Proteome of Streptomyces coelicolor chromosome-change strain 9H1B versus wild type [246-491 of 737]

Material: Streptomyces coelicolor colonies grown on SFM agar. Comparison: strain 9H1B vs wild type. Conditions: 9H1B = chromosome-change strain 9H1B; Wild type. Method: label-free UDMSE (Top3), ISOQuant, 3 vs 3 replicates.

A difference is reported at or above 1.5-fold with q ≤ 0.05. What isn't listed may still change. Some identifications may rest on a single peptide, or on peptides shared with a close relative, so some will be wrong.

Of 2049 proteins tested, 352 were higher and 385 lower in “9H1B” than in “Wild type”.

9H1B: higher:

| gene | description | fold | replicates agreeing |
| --- | --- | --- | --- |
| SCO6265 |  | 2.9x | 3/3 |
| SCO2394 | Secreted protein | 2.9x | 3/3 |
| galK | Galactokinase | 2.9x | 3/3 |
| SCO1665 | DUF3090 domain-containing protein | 2.8x | 3/3 |
| SCO1565 | glycerophosphodiester phosphodiesterase | 2.8x | 3/3 |
| SCO2183 |  | 2.8x | 3/3 |
| SCO5166 | RNA helicase | 2.8x | 3/3 |
| SCO4471 | Secreted protein | 2.8x | 3/3 |
| SCO4157 | Protease | 2.8x | 3/3 |
| SCO4947 |  | 2.7x | 3/3 |
| SCO2986 | Organic hydroperoxide resistance protein | 2.7x | 3/3 |
| SCO2363 | ATP/GTP-binding protein | 2.7x | 3/3 |
| SCO1534 | DNA polymerase III | 2.7x | 2/2 |
| SCO1900 | Integral membrane sugar transport protein | 2.6x | 3/3 |
| SCO0256 | diacetyl reductase [(S)-acetoin forming] | 2.6x | 3/3 |
| SCO5204 | UPF0182 protein SCO5204 | 2.6x | 3/3 |
| SCO6269 | Oxidoreductase beta-subunit | 2.6x | 3/3 |
| SCO3918 | Nudix hydrolase domain-containing protein | 2.6x | 3/3 |
| SCO1571 | Pyridoxamine 5'-phosphate oxidase N-terminal domain-containing protein | 2.6x | 3/3 |
| SCO3835 | Dehydrogenase | 2.6x | 3/3 |
| SCO5747 | Regulatory protein | 2.5x | 3/3 |
| SCO0382 | GDP-mannose 6-dehydrogenase | 2.5x | 3/3 |
| SCO0383 | Glycosyltransferase subfamily 4-like N-terminal domain-containing protein | 2.5x | 3/3 |
| SCO3224 | ABC transporter ATP-binding protein | 2.5x | 3/3 |
| SCO1453 | Luciferase-like domain-containing protein | 2.5x | 3/3 |
| SCO1085 | Acyltransferase | 2.5x | 3/3 |
| SCO6995 | Protease | 2.5x | 3/3 |
| SCO0259 | 2-deoxy-scyllo-inosamine dehydrogenase | 2.4x | 3/3 |
| SCO3048 | Membrane protein | 2.4x | 3/3 |
| SCO1113 | Glycosyl hydrolase | 2.4x | 3/3 |
| SCO2439 | Calcium-binding protein | 2.4x | 3/3 |
| add1 | Adenosine deaminase 1 | 2.4x | 3/3 |
| SCO5567 | DNA methylase | 2.3x | 3/3 |
| leuB | 3-isopropylmalate dehydrogenase | 2.3x | 3/3 |
| SCO6566 | ROK family protein | 2.3x | 3/3 |
| SCO4164 |  | 2.3x | 3/3 |
| SCO5809 | Hydrolase | 2.3x | 3/3 |
| SCO3194 | Lipoprotein | 2.3x | 3/3 |
| SCO1801 | Two component response regulator | 2.3x | 3/3 |
| dao | D-amino-acid oxidase | 2.3x | 3/3 |
| uvrB | UvrABC system protein B | 2.3x | 3/3 |
| SCO5265 | DUF4097 domain-containing protein | 2.3x | 3/3 |
| carB | Carbamoyl phosphate synthase large chain | 2.3x | 3/3 |
| SCO4651 | Putative lipoprotein SCO4651 | 2.2x | 3/3 |
| SCO0170 | CBS domain-containing protein | 2.2x | 3/3 |
| SCO2910 | O-phosphoserine sulfhydrylase | 2.2x | 3/3 |
| SCO2065 | DUF2252 domain-containing protein | 2.2x | 3/3 |
| SCO0392 | Methyltransferase | 2.2x | 3/3 |
| SCO4244 | Uncharacterized protein | 2.2x | 3/3 |
| argJ | Arginine biosynthesis bifunctional protein ArgJ | 2.2x | 3/3 |
| SCO4921 |  | 2.2x | 3/3 |
| SCO0324 | Secreted protein | 2.2x | 3/3 |
| fabH1 | Beta-ketoacyl-[acyl-carrier-protein] synthase III 1 | 2.2x | 3/3 |
| SCO4756 | YCII-related domain-containing protein | 2.2x | 3/3 |
| SCO0408 | Probable methyltransferase | 2.1x | 3/3 |
| SCO5076 |  | 2.1x | 3/3 |
| cutR | Transcriptional regulatory protein CutR | 2.1x | 3/3 |
| ptsH | Phosphocarrier protein HPr | 2.1x | 3/3 |
| SCO0387 | Bi-domain oxidoreductase | 2.1x | 3/3 |
| SCO3577 | Ion-transporting ATPase | 2.1x | 3/3 |
| SCO4472 | Secreted protein | 2.1x | 3/3 |
| SCO4963 | ABC-type xenobiotic transporter | 2.1x | 3/3 |
| argC | N-acetyl-gamma-glutamyl-phosphate reductase | 2.1x | 3/3 |
| SCO5135 |  | 2.1x | 3/3 |
| SCO2285 | Oxidoreductase | 2.1x | 3/3 |
| rbpA | RNA polymerase-binding protein RbpA | 2.1x | 3/3 |
| SCO3078 | Secreted protein | 2.1x | 3/3 |
| rplL | Large ribosomal subunit protein bL12 | 2.1x | 3/3 |
| SCO5857 | FAD-dependent oxidoreductase | 2.1x | 3/3 |
| SCO4030 | Lipid/polyisoprenoid-binding YceI-like domain-containing protein | 2.1x | 3/3 |
| SCO2105 | Transcriptional regulatory protein | 2.1x | 3/3 |
| pdxH | Pyridoxine/pyridoxamine 5'-phosphate oxidase | 2.1x | 3/3 |
| SCO6206 | Putative hydroxypyruvate isomerase | 2.1x | 3/3 |
| SCO3244 | Secreted protein | 2.1x | 3/3 |
| SCO3197 | 1-phosphofructokinase | 2.1x | 3/3 |
| SCO2004 | Formate dehydrogenase | 2.1x | 3/3 |
| actII-2 | Probable actinorhodin transporter | 2.1x | 3/3 |
| SCO5574 | HTH hxlR-type domain-containing protein | 2.1x | 3/3 |
| SCO0958 | Diacylglycerol O-acyltransferase | 2x | 3/3 |
| chdC | Coproheme decarboxylase | 2x | 3/3 |
| SCO6730 | Racemase | 2x | 3/3 |
| trxA | Thioredoxin 1 | 2x | 3/3 |
| SCO5584 |  | 2x | 3/3 |
| SCO5582 | Regulator | 2x | 3/3 |
| metK | S-adenosylmethionine synthase | 2x | 3/3 |
| SCO2001 | Secreted protein | 2x | 3/3 |
| SCO6471 | Citratelyase | 2x | 3/3 |
| SCO6621 | Pyrrolo-quinoline quinone repeat domain-containing protein | 2x | 3/3 |
| SCO5405 | Transcriptional regulator | 2x | 3/3 |
| prfA | Peptide chain release factor 1 | 2x | 3/3 |
| SCO0797 | Integral membrane protein | 2x | 3/3 |
| SCO2067 | Membrane protein | 2x | 3/3 |
| SCO2270 | Membrane protein | 2x | 3/3 |
| SCO6011 | Xylose transport system permease protein XylH | 2x | 3/3 |
| SCO4610 | Integral membrane protein | 1.9x | 3/3 |
| SCO2362 | Phosphoribosyltransferase | 1.9x | 3/3 |
| SCO1196 | Altered inheritance of mitochondria protein 6 | 1.9x | 3/3 |
| SCO4253 | Phage tail sheath family protein | 1.9x | 3/3 |
| SCO1968 | Secreted hydrolase | 1.9x | 3/3 |
| SCO6010 | Probable ABC-transport system ATP binding protein | 1.9x | 3/3 |
| SCO0331 | Short chain oxidoreductase (Putative secreted protein) | 1.9x | 3/3 |
| SCO6661 |  | 1.9x | 3/3 |
| SCO2015 | Nucleotidase | 1.9x | 3/3 |
| dxs1 | 1-deoxy-D-xylulose-5-phosphate synthase 1 | 1.9x | 3/3 |
| SCO2764 | Lipoprotein | 1.9x | 3/3 |
| SCO4086 |  | 1.9x | 3/3 |
| SCO6216 | Acyl-CoA thioesterase | 1.9x | 3/3 |
| SCO6009 | Solute-binding protein | 1.9x | 3/3 |
| SCO5497 | Cupin type-2 domain-containing protein | 1.9x | 3/3 |
| SCO4509 | WXG100 family type VII secretion target | 1.9x | 3/3 |
| SCO2164 | Integral membrane efflux protein | 1.9x | 3/3 |
| SCO4252 | Phage tail protein | 1.9x | 3/3 |
| SCO1542 | Zinc finger CGNR domain-containing protein | 1.9x | 3/3 |
| SCO0289 | Probable transcriptional regulator | 1.9x | 3/3 |
| SCO0608 | Regulatory protein | 1.9x | 3/3 |
| SCO5406 | AIM24 family protein | 1.8x | 3/3 |
| SCO0731 | cysteine-S-conjugate beta-lyase | 1.8x | 3/3 |
| glpK2 | Glycerol kinase 2 | 1.8x | 3/3 |
| SCO1924 | SUF system FeS cluster assembly SufBD core domain-containing protein | 1.8x | 3/3 |
| SCO6102 | assimilatory sulfite reductase (ferredoxin) | 1.8x | 3/3 |
| SCO1793 | Secreted protein | 1.8x | 3/3 |
| SCO2377 | Aldo/keto reductase | 1.8x | 3/3 |
| SCO6660 | Glucose-6-phosphate dehydrogenase assembly protein OpcA | 1.8x | 3/3 |

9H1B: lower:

| gene or accession | protein | fold | replicates agreeing |
| --- | --- | --- | --- |
| SCO5798 | Secreted protein | 2.9x | 3/3 |
| SCO0284 | Alpha-galactosidase | 2.9x | 3/3 |
| SCO2138 | Uncharacterized protein | 2.9x | 3/3 |
| SCO2521 | Uncharacterized protein | 2.9x | 3/3 |
| SCO3259 |  | 2.8x | 3/3 |
| SCO5318 | Putative polyketide beta-ketoacyl synthase 1 | 2.8x | 3/3 |
| SCO2523 | CobQ/CobB/MinD/ParA nucleotide binding domain-containing protein | 2.8x | 3/3 |
| SCO5248 | N-acetylmuramoyl-L-alanine amidase domain-containing protein | 2.8x | 3/3 |
| SCO4399 | Transcriptional regulator | 2.8x | 3/3 |
| SCO2530 | Metalloprotease | 2.7x | 3/3 |
| SCO6963 | Lipoprotein | 2.7x | 3/3 |
| SCO4122 | MarR-family transcriptional regulator | 2.7x | 2/2 |
| SCO4298 | Carboxylic ester hydrolase | 2.7x | 3/3 |
| SCO4339 | Reductase | 2.7x | 3/3 |
| SCO6795 |  | 2.7x | 3/3 |
| SCO2884 | biflaviolin synthase | 2.7x | 3/3 |
| SCO2103 |  | 2.7x | 2/2 |
| SCO5176 | Reductase | 2.6x | 3/3 |
| SCO1544 | Thioredoxin domain-containing protein | 2.6x | 3/3 |
| rpmE | Large ribosomal subunit protein bL31 | 2.6x | 3/3 |
| SCO2795 | Sugar binding secreted protein | 2.6x | 3/3 |
| SCO5015 | Secreted protein | 2.6x | 3/3 |
| SCO6972 |  | 2.6x | 3/3 |
| SCO0586 |  | 2.6x | 3/3 |
| SCO1636 | WYL domain-containing protein | 2.5x | 3/3 |
| SCO6324 | Hydrolase | 2.5x | 3/3 |
| SCO4589 | Aminopeptidase (Putative secreted protein) | 2.5x | 3/3 |
| hmgA | Homogentisate 1,2-dioxygenase | 2.5x | 3/3 |
| SCO4828 |  | 2.4x | 3/3 |
| nuoF | NADH-quinone oxidoreductase subunit F | 2.4x | 3/3 |
| SCO5661 | GP-PDE domain-containing protein | 2.4x | 3/3 |
| SCO7028 | Sugar-binding lipoprotein | 2.4x | 3/3 |
| SCO3966 | Secreted protein | 2.4x | 3/3 |
| SCO2838 | Glucanase | 2.4x | 3/3 |
| SCO0948 | Alpha-mannosidase | 2.3x | 3/3 |
| SCO0740 | Hydrolase | 2.3x | 3/3 |
| SCO5320 | 42.8 kDa protein in whiE locus | 2.3x | 3/3 |
| SCO3780 | Sugar hydrolase | 2.3x | 3/3 |
| SCO6310 | Cytochrome P450 | 2.3x | 3/3 |
| SCO0498 | L-lysine N6-monooxygenase MbtG | 2.3x | 3/3 |
| SCO6622 | ATP/GTP binding protein | 2.3x | 3/3 |
| SCO6797 |  | 2.3x | 3/3 |
| SCO5717 | CobQ/CobB/MinD/ParA nucleotide binding domain-containing protein | 2.3x | 3/3 |
| SCO6375 | Secreted protein | 2.3x | 3/3 |
| SCO3146 | Secreted protein | 2.3x | 3/3 |
| SCO5478 | Oligopeptide transport system integral membrane protein | 2.3x | 3/3 |
| SCO3999 | Lipoprotein | 2.3x | 2/2 |
| SCO4385 | TetR-family transcriptional regulator | 2.2x | 2/2 |
| SCO1773 | Alanine dehydrogenase | 2.2x | 3/3 |
| SCO2471 | Secreted protein | 2.2x | 3/3 |
| SCO1637 | WYL domain-containing protein | 2.2x | 3/3 |
| pglY | ATPase PglY | 2.2x | 3/3 |
| SCO0584 | Cytochrome P450 | 2.2x | 3/3 |
| SCO3951 | Luciferase-like domain-containing protein | 2.2x | 3/3 |
| SCO3290 | CD-NTase-associated protein 12/Pycsar effector protein TIR domain-containing protein | 2.2x | 3/3 |
| SCO5241 | DAGKc domain-containing protein | 2.2x | 3/3 |
| SCO1105 | Secreted protein | 2.2x | 2/2 |
| psd | Phosphatidylserine decarboxylase proenzyme | 2.2x | 3/3 |
| SCO4393 | UPF0309 protein SCO4393 | 2.2x | 3/3 |
| SCO4681 | Short chain dehydrogenase | 2.2x | 3/3 |
| ectB | Diaminobutyrate--2-oxoglutarate transaminase | 2.2x | 2/2 |
| SCO5988 | DUF6299 domain-containing protein | 2.1x | 3/3 |
| SCO2275 | Lipoprotein | 2.1x | 3/3 |
| SCO1529 | Membrane protein | 2.1x | 3/3 |
| SCO5114 |  | 2.1x | 3/3 |
| SCO4444 | Glutathione peroxidase | 2.1x | 3/3 |
| SCO1339 | Tetracyclin repressor-like C-terminal group 31 domain-containing protein | 2.1x | 3/3 |
| SCO5116 |  | 2.1x | 3/3 |
| SCO2035 | Membrane protein | 2.1x | 3/3 |
| idi | Isopentenyl-diphosphate Delta-isomerase | 2.1x | 3/3 |
| SCO4644 | Putative adenosine/adenine deaminase | 2.1x | 3/3 |
| SCO2487 |  | 2.1x | 3/3 |
| SCO5396 | Cellulose-binding protein | 2.1x | 3/3 |
| SCO3748 |  | 2x | 3/3 |
| SCO3385 | L-allo-threonine aldolase | 2x | 3/3 |
| SCO2792 |  | 2x | 3/3 |
| SCO2524 | Uncharacterized protein | 2x | 3/3 |
| SCO4117 | Membrane protein | 2x | 2/2 |
| hisF | Imidazole glycerol phosphate synthase subunit HisF | 2x | 3/3 |
| SCO5028 | Protein PhoH2 | 2x | 3/3 |
| SCO1785 | Iron-siderophore uptake system ATP-binding component | 2x | 3/3 |
| SCO6312 |  | 2x | 3/3 |
| SCO6106 | Acyl-CoA dehydrogenase | 2x | 3/3 |
| SCO6061 | peptide-methionine (R)-S-oxide reductase | 2x | 3/3 |
| SCO1247 | Methyltransferase type 11 domain-containing protein | 2x | 3/3 |
| SCO5479 | Oligopeptide ABC transporter ATP-binding protein | 2x | 3/3 |
| SCO5583 | Ammonium transporter | 2x | 3/3 |
| SCO5466 | Hydrolase | 2x | 3/3 |
| SCO5250 |  | 2x | 3/3 |
| SCO5275 | ATP/GTP binding protein | 2x | 3/3 |
| SCO6085 | Aminoglycoside phosphotransferase domain-containing protein | 2x | 2/2 |
| SCO3463 | Phosphorylase | 2x | 3/3 |
| SCO5115 |  | 2x | 3/3 |
| SCO2231 |  | 2x | 3/3 |
| SCO1698 | MaoC-like domain-containing protein | 2x | 3/3 |
| SCO5751 | Membrane protein | 2x | 3/3 |
| SCO4325 |  | 2x | 3/3 |
| SCO5666 | Aldehyde dehydrogenase | 2x | 3/3 |
| atpC | ATP synthase epsilon chain | 1.9x | 3/3 |
| SCO2192 | Regulator | 1.9x | 3/3 |
| SCO5268 | Trypsin-co-occurring domain-containing protein | 1.9x | 3/3 |
| SCO3806 | DUF2867 domain-containing protein | 1.9x | 3/3 |
| SCO6029 | Two-component regulator | 1.9x | 3/3 |
| SCO1204 | Aldehyde dehydrogenase | 1.9x | 3/3 |
| SCO2365 | Tellurium resistance | 1.9x | 3/3 |
| SCO7072 | DhaL domain-containing protein | 1.9x | 3/3 |
| SCO1623 | FAD-binding FR-type domain-containing protein | 1.9x | 3/3 |
| SCO5817 | DNA hydrolase with mutT domain | 1.9x | 3/3 |
| SCO3377 | BlaI/MecI/CopY family transcriptional regulator | 1.9x | 3/3 |
| SCO6224 | Secreted protein | 1.9x | 3/3 |
| SCO3289 | Large membrane protein | 1.9x | 3/3 |
| SCO1191 | MarR-family transcriptional regulator | 1.9x | 3/3 |
| SCO4251 | Secreted protein | 1.9x | 3/3 |
| SCO4636 | UPF0336 protein SCO4636 | 1.9x | 3/3 |
| SCO2522 | Uncharacterized protein | 1.9x | 3/3 |
| SCO4043 | Type II toxin-antitoxin system VapB family antitoxin | 1.9x | 3/3 |
| SCO4566 |  | 1.9x | 3/3 |
| SCO3008 | Two-component system response regulator | 1.9x | 3/3 |
| SCO3452 | Arsenite methyltransferase | 1.9x | 3/3 |
| SCO6195 | Acetyl-coenzyme A synthetase | 1.9x | 3/3 |
| SCO3498 | Secreted protein | 1.9x | 3/3 |
| SCO6493 | VOC domain-containing protein | 1.8x | 3/3 |
| lexA | LexA repressor | 1.8x | 3/3 |